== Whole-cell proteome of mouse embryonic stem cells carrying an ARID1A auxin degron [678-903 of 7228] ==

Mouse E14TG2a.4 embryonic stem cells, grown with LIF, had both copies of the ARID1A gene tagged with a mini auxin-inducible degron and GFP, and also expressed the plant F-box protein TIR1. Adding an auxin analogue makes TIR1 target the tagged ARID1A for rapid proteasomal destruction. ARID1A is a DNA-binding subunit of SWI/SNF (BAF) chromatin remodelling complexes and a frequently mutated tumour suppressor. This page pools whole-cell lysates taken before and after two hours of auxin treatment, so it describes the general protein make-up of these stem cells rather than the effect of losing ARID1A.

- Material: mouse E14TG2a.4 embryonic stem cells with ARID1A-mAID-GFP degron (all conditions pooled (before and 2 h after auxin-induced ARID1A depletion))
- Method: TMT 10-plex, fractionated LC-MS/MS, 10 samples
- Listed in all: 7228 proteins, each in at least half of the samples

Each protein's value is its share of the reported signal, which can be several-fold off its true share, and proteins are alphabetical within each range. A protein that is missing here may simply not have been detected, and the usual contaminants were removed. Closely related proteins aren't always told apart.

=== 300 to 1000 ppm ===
gene	protein
Acaa2	3-ketoacyl-CoA thiolase, mitochondrial
Adss2	Adenylosuccinate synthetase isozyme 2
Ahctf1	Protein ELYS
Aifm1	Apoptosis-inducing factor 1, mitochondrial
Ankrd17	Ankyrin repeat domain-containing protein 17
Atp6v1a	V-type proton ATPase catalytic subunit A
Bop1	Ribosome biogenesis protein BOP1
Brd4	Bromodomain-containing protein 4
Brix1	Ribosome biogenesis protein BRX1 homolog
Btf3	Transcription factor BTF3
Cat	Catalase
Ckap2	Cytoskeleton-associated protein 2
Clic1	Chloride intracellular channel protein 1
Cnn3	Calponin-3
Copg1	Coatomer subunit gamma-1
Coro1c	Coronin-1C
Cox7c	Cytochrome c oxidase subunit 7C, mitochondrial
Cpsf1	Cleavage and polyadenylation specificity factor subunit 1
Ctps1	CTP synthase 1
Ddx39b	Spliceosome RNA helicase Ddx39b
Ddx42	ATP-dependent RNA helicase DDX42
Dek	Protein DEK
Dhx30	ATP-dependent RNA helicase DHX30
Dnttip2	Deoxynucleotidyltransferase terminal-interacting protein 2
Dync1li1	Cytoplasmic dynein 1 light intermediate chain 1
Dynll2	Dynein light chain 2, cytoplasmic
Edc4	Enhancer of mRNA-decapping protein 4
Eed	Polycomb protein EED
Eif2d	Eukaryotic translation initiation factor 2D
Emc8	ER membrane protein complex subunit 8
Exosc10	Exosome complex component 10
Ezh2	Histone-lysine N-methyltransferase EZH2
Fermt2	Fermitin family homolog 2
Fkbp3	Peptidyl-prolyl cis-trans isomerase FKBP3
Glo1	Lactoylglutathione lyase
Glod4	Glyoxalase domain-containing protein 4
Grpel1	GrpE protein homolog 1, mitochondrial
H1-3	Histone H1.3
Hat1	Histone acetyltransferase type B catalytic subunit
Herc4	Probable E3 ubiquitin-protein ligase HERC4
Hint1	Adenosine 5'-monophosphoramidase HINT1
Idh2	Isocitrate dehydrogenase [NADP], mitochondrial
Igf2bp3	Insulin-like growth factor 2 mRNA-binding protein 3
Ilf2	Interleukin enhancer-binding factor 2
Kdm1a	Lysine-specific histone demethylase 1A
Kifc1	Kinesin-like protein KIFC1
Lin28a	Protein lin-28 homolog A
Lire1	LINE-1 retrotransposable element ORF1 protein
Luc7l3	Luc7-like protein 3
Mga	MAX gene-associated protein
Mif	Macrophage migration inhibitory factor
Mlec	Malectin
Nampt	Nicotinamide phosphoribosyltransferase
Noc2l	Nucleolar complex protein 2 homolog
Nufip2	FMR1-interacting protein NUFIP2
Nup160	Nuclear pore complex protein Nup160
Nup188	Nucleoporin NUP188
Nvl	Nuclear valosin-containing protein-like
Oga	Protein O-GlcNAcase
Otub1	Ubiquitin thioesterase OTUB1
Pak1ip1	p21-activated protein kinase-interacting protein 1
Pcnt	Pericentrin
Pdap1	28 kDa heat- and acid-stable phosphoprotein
Pdha1	Pyruvate dehydrogenase E1 component subunit alpha, somatic form, mitochondrial
Pds5b	Sister chromatid cohesion protein PDS5 homolog B
Pes1	Pescadillo homolog
Pfdn6	Prefoldin subunit 6
Pfkl	ATP-dependent 6-phosphofructokinase, liver type
Phgdh	D-3-phosphoglycerate dehydrogenase
Picalm	Phosphatidylinositol-binding clathrin assembly protein
Pnn	Pinin
Pola1	DNA polymerase alpha catalytic subunit
Ppm1g	Protein phosphatase 1G
Prdx3	Thioredoxin-dependent peroxide reductase, mitochondrial
Psat1	Phosphoserine aminotransferase
Psma4	Proteasome subunit alpha type-4
Psmb7	Proteasome subunit beta type-7
Raly	RNA-binding protein Raly
Ranbp1	Ran-specific GTPase-activating protein
Rfc2	Replication factor C subunit 2
Rrm2	Ribonucleoside-diphosphate reductase subunit M2
Rrp1b	Ribosomal RNA processing protein 1 homolog B
Sarnp	SAP domain-containing ribonucleoprotein
Sart3	Spliceosome associated factor 3, U4/U6 recycling protein
Sbds	Ribosome maturation protein SBDS
Sec23ip	SEC23-interacting protein
Septin2	Septin-2
Sirt1	NAD-dependent protein deacetylase sirtuin-1
Skp1	S-phase kinase-associated protein 1
Skt	Sickle tail protein
Slc2a3	Solute carrier family 2, facilitated glucose transporter member 3
Smarca4	SWI/SNF-related matrix-associated actin-dependent regulator of chromatin subfamily A member 4
Smu1	WD40 repeat-containing protein SMU1
Snrpb/Snrpn	Small nuclear ribonucleoprotein-associated protein B
Snu13	NHP2-like protein 1
Snx5	Sorting nexin-5
Sod2	Superoxide dismutase [Mn], mitochondrial
Srsf3	Serine/arginine-rich splicing factor 3
Srsf5	Serine/arginine-rich splicing factor 5
Tasor	Protein TASOR
Tln2	Talin-2
Tnpo3	Transportin-3
Tomm70	Mitochondrial import receptor subunit TOM70
Tpm1	Tropomyosin alpha-1 chain
Tpx2	Targeting protein for Xklp2
Tubb5	Tubulin beta-5 chain
Txn	Thioredoxin
Txnl1	Thioredoxin-like protein 1
U2surp	U2 snRNP-associated SURP motif-containing protein
Ubxn1	UBX domain-containing protein 1
Uchl1	Ubiquitin carboxyl-terminal hydrolase isozyme L1
Uso1	General vesicular transport factor p115
Usp10	Ubiquitin carboxyl-terminal hydrolase 10
Usp48	Ubiquitin carboxyl-terminal hydrolase 48
Utf1	Undifferentiated embryonic cell transcription factor 1
Utp15	U3 small nucleolar RNA-associated protein 15 homolog
Utp6	U3 small nucleolar RNA-associated protein 6 homolog
Vdac3	Non-selective voltage-gated ion channel VDAC3
Wdr1	WD repeat-containing protein 1
Wdr43	WD repeat-containing protein 43

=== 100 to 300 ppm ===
symbol	protein name
Acp6	Lysophosphatidic acid phosphatase type 6
Adsl	Adenylosuccinate lyase
Afg2a	ATPase family gene 2 protein homolog A
Aimp2	Aminoacyl tRNA synthase complex-interacting multifunctional protein 2
Aldh9a1	4-trimethylaminobutyraldehyde dehydrogenase
Aprt	Adenine phosphoribosyltransferase
Atrx	Transcriptional regulator ATRX
Bpnt1	3'(2'),5'-bisphosphate nucleotidase 1
Bub1b	Mitotic checkpoint serine/threonine-protein kinase BUB1 beta
Cbx5	Chromobox protein homolog 5
Ccar1	Cell division cycle and apoptosis regulator protein 1
Cdc37	Hsp90 co-chaperone Cdc37
Cdh1	Cadherin-1
Cdk11b	Cyclin-dependent kinase 11B
Ctcf	Transcriptional repressor CTCF
Cul3	Cullin-3
Cyb5r3	NADH-cytochrome b5 reductase 3
Dbi	Acyl-CoA-binding protein
Ddx56	Probable ATP-dependent RNA helicase DDX56
Dhx36	ATP-dependent DNA/RNA helicase DHX36
Dido1	Death-inducer obliterator 1
Dnajb6	DnaJ homolog subfamily B member 6
Dock6	Dedicator of cytokinesis protein 6
Eif6	Eukaryotic translation initiation factor 6
Elob	Elongin-B
Eps15l1	Epidermal growth factor receptor substrate 15-like 1
Esf1	ESF1 homolog
Farsa	Phenylalanine--tRNA ligase alpha subunit
Fus	RNA-binding protein FUS
Galk1	Galactokinase
Grb2	Growth factor receptor-bound protein 2
Hadhb	Trifunctional enzyme subunit beta, mitochondrial
Hars1	Histidine--tRNA ligase, cytoplasmic
Hdgfl2	Hepatoma-derived growth factor-related protein 2
Hmmr	Hyaluronan mediated motility receptor
Hnrnpul1	Heterogeneous nuclear ribonucleoprotein U-like protein 1
Hsd17b4	Peroxisomal multifunctional enzyme type 2
Idi1	Isopentenyl-diphosphate Delta-isomerase 1
Jarid2	Protein Jumonji
Kif23	Kinesin-like protein KIF23
Kif4	Chromosome-associated kinesin KIF4
Kntc1	Kinetochore-associated protein 1
Mdc1	Mediator of DNA damage checkpoint protein 1
Morc3	MORC family CW-type zinc finger protein 3
Msn	Moesin
Mtap	S-methyl-5'-thioadenosine phosphorylase
Mtch2	Mitochondrial carrier homolog 2
Myo1b	Unconventional myosin-Ib
Naa25	N-alpha-acetyltransferase 25, NatB auxiliary subunit
Nherf1	Na(+)/H(+) exchange regulatory cofactor NHE-RF1
Nifk	MKI67 FHA domain-interacting nucleolar phosphoprotein
Nmt2	Glycylpeptide N-tetradecanoyltransferase 2
Nop14	Nucleolar protein 14
Nrdc	Nardilysin
Nub1	NEDD8 ultimate buster 1
Nup107	Nuclear pore complex protein Nup107
Nup54	Nuclear pore complex protein Nup54
P3h1	Prolyl 3-hydroxylase 1
Papola	Poly(A) polymerase alpha
Pard3	Partitioning defective 3 homolog
Pdia6	Protein disulfide-isomerase A6
Pelp1	Proline-, glutamic acid- and leucine-rich protein 1
Pitpnb	Phosphatidylinositol transfer protein beta isoform
Plrg1	Pleiotropic regulator 1
Pnp	Purine nucleoside phosphorylase
Pole	DNA polymerase epsilon catalytic subunit A
Ppp2r2a	Serine/threonine-protein phosphatase 2A 55 kDa regulatory subunit B alpha isoform
Prep	Prolyl endopeptidase
Psma5	Proteasome subunit alpha type-5
Psmb1	Proteasome subunit beta type-1
Raver1	Ribonucleoprotein PTB-binding 1
Rbm12	RNA-binding protein 12
Rbm8a	RNA-binding protein 8A
Rcc1	Regulator of chromosome condensation
Rfc4	Replication factor C subunit 4
Rpap1	RNA polymerase II-associated protein 1
Rps20	Small ribosomal subunit protein uS10
Rps27l	Small ribosomal subunit protein eS27-like
Safb	Scaffold attachment factor B1
Sap18	Histone deacetylase complex subunit SAP18
Sbno1	Protein strawberry notch homolog 1
Scpep1	Retinoid-inducible serine carboxypeptidase
Seh1l	Nucleoporin SEH1
Septin9	Septin-9
Sfn	14-3-3 protein sigma
Snrpa	U1 small nuclear ribonucleoprotein A
Son	Protein SON
Srpk1	SRSF protein kinase 1
Sumo3	Small ubiquitin-related modifier 3
Sympk	Symplekin
Tbc1d15	TBC1 domain family member 15
Thoc2	THO complex subunit 2
Trim24	Transcription intermediary factor 1-alpha
Trim25	E3 ubiquitin/ISG15 ligase TRIM25
Ubap2l	Ubiquitin-associated protein 2-like
Ube2o	(E3-independent) E2 ubiquitin-conjugating enzyme UBE2O
Ube2v2	Ubiquitin-conjugating enzyme E2 variant 2
Ube4b	Ubiquitin conjugation factor E4 B
Uhrf1	E3 ubiquitin-protein ligase UHRF1
Uqcrc2	Cytochrome b-c1 complex subunit 2, mitochondrial
Utp14a	U3 small nucleolar RNA-associated protein 14 homolog A
Utp18	U3 small nucleolar RNA-associated protein 18 homolog
Wapl	Wings apart-like protein homolog
Wars1	Tryptophan--tRNA ligase, cytoplasmic
Xpo7	Exportin-7
Ywhab	14-3-3 protein beta/alpha